== Mprip Myosin phosphatase Rho-interacting protein in Mus musculus [P97434] (entries 1 to 176 of 353) ==

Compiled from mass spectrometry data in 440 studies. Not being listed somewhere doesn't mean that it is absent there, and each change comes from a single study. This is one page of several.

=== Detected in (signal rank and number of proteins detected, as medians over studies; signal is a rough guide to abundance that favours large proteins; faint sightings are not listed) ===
  lung fibroblasts  rank 150 of 7100 (1 study)
  mesangial cells  rank 150 of 3500 (1 study)
  glomeruli  rank 290 of 9700 (1 study)
  cortical GFP-negative cells  rank 280 of 4700 (1 study)
  cortical astrocytes  rank 370 of 6500 (1 study)
  podocytes  rank 440 of 5500 (2 studies, 200 to 680)
  thalamus  rank 600 of 8800 (1 study)
  cardiac endothelial cells  rank 300 of 2100 (1 study)
  alveolar type 2 cells  rank 410 of 3700 (1 study)
  kidney glomerulus  rank 710 of 8800 (1 study)
  B16-F10 cells  rank 660 of 7400 (1 study)
  lung  rank 590 of 5000 (19 studies, middle half 370 to 990)
  pericytes  rank 610 of 5000 (1 study)
  iKras PDAC cells  rank 780 of 5100 (1 study)
  fibroblasts  rank 900 of 6400 (2 studies, 390 to 1400)
  glomerular endothelial cells  rank 740 of 4000 (1 study)
  Purkinje cells  rank 640 of 2600 (1 study)
  forebrain  rank 1100 of 7600 (1 study)
  lung adenocarcinoma cells  rank 980 of 5500 (1 study)
  pulmonary artery smooth muscle cells  rank 630 of 2200 (1 study)
  KP-1 cells  rank 810 of 3600 (1 study)
  calvarial osteoblasts  rank 1000 of 4800 (1 study)
  ML-1 cells  rank 1200 of 7000 (1 study)
  embryo head  rank 1300 of 7400 (1 study)
  C2C12 cells  rank 1300 of 7200 (1 study)
  anterior presomitic mesoderm  rank 1300 of 7500 (1 study)
  skin fibroblasts  rank 1200 of 5400 (1 study)
  somites  rank 1400 of 7500 (1 study)
  posterior presomitic mesoderm  rank 1500 of 7400 (1 study)
  mIMCD-3 cells  rank 1200 of 5100 (2 studies)
  MH22a cells  rank 1400 of 6300 (1 study)
  NCU10K cells  rank 1000 of 3600 (1 study)
  embryonic fibroblasts  rank 1300 of 5300 (24 studies, middle half 760 to 1500)
  primary hepatocytes  rank 1300 of 4900 (2 studies, 1100 to 1400)
  liver sinusoidal endothelial cells  rank 1500 of 6500 (1 study)
  NSC-34 cells  rank 1400 of 6300 (1 study)
  testis  rank 1400 of 5900 (7 studies, 400 to 5500)
  sciatic nerve  rank 1500 of 6400 (5 studies, 830 to 1600)
  round spermatids  rank 1500 of 6100 (2 studies, 1200 to 1700)
  cortical thymic epithelial cells  rank 1000 of 2900 (1 study)
  LLC cells  rank 1400 of 5500 (1 study)
  E0771 cells  rank 1500 of 6000 (1 study)
  blastocyst  rank 1300 of 4400 (3 studies, 860 to 2000)
  NIH-3T3 cells  rank 1400 of 5300 (6 studies, 1200 to 2400)
  spinal cord neural stem cells  rank 1500 of 5400 (1 study)
  diaphragm  rank 1600 of 6100 (1 study)
  tenocytes  rank 1600 of 6200 (1 study)
  Hepa 1-6 cells  rank 1800 of 7800 (1 study)
  MIN6 cells  rank 1900 of 8300 (1 study)
  CLU177 cells  rank 1300 of 4100 (1 study)
  cortical neurons (Mus musculus with West Nile virus)  rank 1400 of 4800 (1 study)
  glomerulus  rank 1300 of 4200 (5 studies, 480 to 1600)
  B16 cells  rank 1600 of 5600 (1 study)
  kidney medullary cells  rank 1400 of 4200 (1 study)
  KPK cells  rank 1300 of 3700 (1 study)
  spermatocytes  rank 1800 of 7000 (1 study)
  type II pneumocytes  rank 840 of 1600 (1 study)
  cerebellum  rank 1700 of 6000 (7 studies, 460 to 2500)
  abscess interface (Mus musculus with Staphylococcus aureus)  rank 1000 of 2200 (1 study)
  kidney  rank 1700 of 5800 (18 studies, middle half 1300 to 2400)
  lymph node fibroblastic reticular cells  rank 1100 of 2800 (1 study)
  N9 microglia  rank 1700 of 6300 (1 study)
  dorsal root ganglion  rank 2000 of 7900 (3 studies, 1400 to 2900)
  prefrontal cortex  rank 1700 of 5600 (4 studies, 470 to 3100)
  embryo  rank 1700 of 5400 (2 studies, 540 to 2900)
  full-grown oocytes  rank 1400 of 3800 (2 studies, 1000 to 1900)
  lung tumor-derived cells  rank 1100 of 2000 (1 study)
  thoracic aorta  rank 2100 of 7900 (1 study)
  AML12 cells  rank 1500 of 4100 (3 studies, 900 to 3000)
  gastric epithelial cells  rank 1600 of 4400 (1 study)
  olfactory bulb  rank 1700 of 5200 (2 studies, 680 to 2800)
  lung tumor  rank 1700 of 5000 (2 studies, 640 to 2800)
  stomach  rank 2100 of 7700 (3 studies, 2100 to 2700)
  muscle stem cells  rank 1900 of 5900 (2 studies, 1700 to 2100)
  spleen  rank 2100 of 7000 (8 studies, middle half 1300 to 3400)
  aortic arch  rank 1100 of 1900 (2 studies, 860 to 1300)
  colon epithelium (Mus musculus with Citrobacter rodentium)  rank 2000 of 6300 (1 study)
  colon epithelial cells  rank 2100 of 6800 (3 studies, 1900 to 2100)
  cerebral cortex  rank 2000 of 6600 (9 studies, middle half 1500 to 2300)
  reprogrammed hepatocytes  rank 1600 of 3800 (1 study)
  kidney cortex  rank 1100 of 1800 (1 study)
  muscle  rank 1500 of 3500 (1 study)
  jejunum  rank 2100 of 6700 (2 studies, 1900 to 2400)
  pancreatic cancer cells  rank 2200 of 7100 (1 study)
  hepatocytes  rank 2200 of 6600 (3 studies, 2000 to 2200)
  large intestine  rank 2300 of 7300 (1 study)
  adipose tissue  rank 2200 of 6500 (1 study)
  cortex  rank 1700 of 4200 (1 study)
  MEF cells  rank 2000 of 5100 (1 study)
  lung neutrophils  rank 1700 of 3800 (1 study)
  striatum  rank 2200 of 6100 (6 studies, 1200 to 3700)
  ovary  rank 2300 of 6900 (2 studies, 1700 to 3000)
  superior mesenteric artery  rank 1400 of 2400 (1 study)
  C2C12 myotubes  rank 1800 of 3800 (3 studies, 1700 to 2300)
  mammary tumor cells  rank 1500 of 2700 (1 study)
  spermatogonia  rank 2300 of 5900 (2 studies, 1700 to 2800)
  skin  rank 2200 of 5400 (2 studies, 1700 to 2700)
  aortic root  rank 1400 of 2400 (1 study)
  nucleus pulposus  rank 1900 of 4300 (1 study)
  liver  rank 2200 of 5700 (52 studies, middle half 1600 to 3200)
  cytotoxic T cells  rank 2400 of 6800 (2 studies, 1200 to 3700)
  intestinal crypts  rank 1900 of 4100 (1 study)
  kidney tubules  rank 2400 of 6100 (2 studies, 2100 to 2600)
  kidney (Mus musculus with Mouse kidney parvovirus)  rank 1400 of 2100 (1 study)
  hepatoma cells  rank 2800 of 8600 (1 study)
  subcutaneous adipose tissue  rank 2800 of 8700 (1 study)
  cerebral microvessels  rank 1500 of 2300 (1 study)
  epididymal white adipose tissue  rank 2300 of 5500 (4 studies, 1700 to 4600)
  intestine  rank 2700 of 7600 (3 studies, 2100 to 4200)
  gonadal adipose tissue  rank 2500 of 6400 (1 study)
  brain  rank 2400 of 5900 (30 studies, middle half 1300 to 3000)
  small cell lung cancer cells  rank 2400 of 5700 (1 study)
  quadriceps muscle  rank 1700 of 3100 (1 study)
  aorta  rank 2000 of 4000 (4 studies, 1200 to 2400)
  hippocampus  rank 2400 of 5200 (23 studies, middle half 1700 to 2700)
  oocytes  rank 1900 of 3600 (3 studies, 590 to 2200)
  tendon  rank 1800 of 3000 (2 studies, 1200 to 2300)
  Pfa1 cells  rank 2100 of 4100 (1 study)
  hippocampal neurons  rank 2800 of 7300 (2 studies, 2100 to 3500)
  sublingual gland  rank 2100 of 3900 (1 study)
  colon  rank 2600 of 6100 (6 studies, 970 to 4800)
  pancreas  rank 2900 of 7400 (2 studies, 2600 to 3200)
  submandibular gland  rank 2100 of 3900 (1 study)
  retina  rank 2700 of 6500 (4 studies, 2400 to 3900)
  cortical cultures (Mus musculus with Human alphaherpesvirus 1)  rank 2200 of 4100 (1 study)
  paw skin  rank 2900 of 6900 (2 studies, 2800 to 3000)
  head  rank 2600 of 5800 (1 study)
  intestinal organoids  rank 2500 of 5300 (2 studies, 2300 to 2700)
  brain endothelial cells  rank 2400 of 4900 (4 studies, 1700 to 3100)
  cortico-hippocampal neurons  rank 2100 of 3800 (1 study)
  frontal cortex  rank 2600 of 5400 (2 studies, 2500 to 2600)
  brown adipose tissue  rank 2800 of 6300 (2 studies, 1800 to 3700)
  primary myoblasts  rank 2500 of 5000 (2 studies, 2000 to 3000)
  pancreatic islets  rank 3200 of 8400 (3 studies, 2000 to 3900)
  liver endothelial cells  rank 2300 of 4100 (1 study)
  cancer-associated fibroblasts  rank 2600 of 5500 (1 study)
  gastruloids  rank 2500 of 5000 (1 study)
  spinal cord macrophages  rank 3300 of 8400 (1 study)
  bone marrow-derived macrophages  rank 3000 of 7000 (4 studies, 2300 to 3600)
  circle of Willis  rank 2300 of 4000 (1 study)
  visceral adipose tissue  rank 2900 of 6400 (2 studies, 2700 to 3200)
  MutuDC cells  rank 3000 of 6400 (1 study)
  intestinal epithelial cells  rank 3200 of 7300 (1 study)
  CGR8 cells  rank 2900 of 6000 (1 study)
  cortical neurons  rank 2900 of 5800 (6 studies, 360 to 4700)
  spinal cord stem cell cultures  rank 2600 of 4900 (1 study)
  heart left ventricle  rank 2800 of 5100 (1 study)
  GT1-7 cells  rank 2500 of 4200 (1 study)
  neural retina  rank 3100 of 6200 (2 studies, 2700 to 3500)
  heart  rank 2800 of 4900 (9 studies, middle half 2000 to 2900)
  back skin  rank 2400 of 3600 (1 study)
  embryonic stem cells  rank 3000 of 5400 (14 studies, middle half 2700 to 3100)
  hypothalamus  rank 3300 of 6300 (5 studies, 690 to 4300)
  blood progenitor cells  rank 3800 of 8300 (1 study)
  bEnd.3 cells  rank 3100 of 5600 (1 study)
  cecum  rank 2800 of 4200 (1 study)
  neocortex  rank 3100 of 5100 (1 study)
  proximal colon  rank 3300 of 5900 (1 study)
  CD4+ T cells  rank 3400 of 6000 (2 studies, 2800 to 3900)
  Th2 cells  rank 3700 of 7200 (1 study)
  cultured microglia  rank 3700 of 7000 (1 study)
  embryonic cerebral cortex  rank 3500 of 6200 (2 studies, 3100 to 3800)
  small intestine  rank 3500 of 6000 (2 studies, 2400 to 4600)
  cortical cultures  rank 2900 of 4200 (1 study)
  skeletal muscle  rank 4000 of 7500 (2 studies, 3200 to 4700)
  Th17 cells  rank 3600 of 6000 (1 study)
  pancreatic cancer organoids  rank 3300 of 5100 (1 study)
  distal colon  rank 3600 of 6000 (1 study)
  bone marrow  rank 3700 of 6200 (3 studies, 1700 to 4400)
  microglia  rank 3900 of 6600 (4 studies, 810 to 5000)
  mini-oocytes  rank 3800 of 6000 (1 study)
  primary neurons  rank 4700 of 9200 (1 study)
  ileum  rank 3800 of 6100 (1 study)
  nucleus accumbens  rank 3600 of 5400 (1 study)
  pelvis  rank 3800 of 6100 (1 study)
  pancreatic epithelial cells  rank 3700 of 5400 (1 study)